# Rattus norvegicus Sycp2 – Synaptonemal complex protein 2 [O70608]

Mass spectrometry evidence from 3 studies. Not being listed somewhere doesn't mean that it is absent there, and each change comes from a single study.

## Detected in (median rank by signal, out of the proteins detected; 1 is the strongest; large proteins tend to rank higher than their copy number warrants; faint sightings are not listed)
• spermatocytes | no. 1100 of 4300 (1 study)
• muscle | no. 670 of 1400 (1 study)
• testis | no. 1700 of 2900 (2 studies, 1600 to 1700)
• brain | no. 1900 of 2800 (1 study)
• kidney | no. 1800 of 2700 (1 study)
• spermatids | no. 2500 of 4200 (1 study)

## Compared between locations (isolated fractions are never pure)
• Rattus norvegicus | testis vs liver, both fresh frozen | 3.7-fold lower (n=4)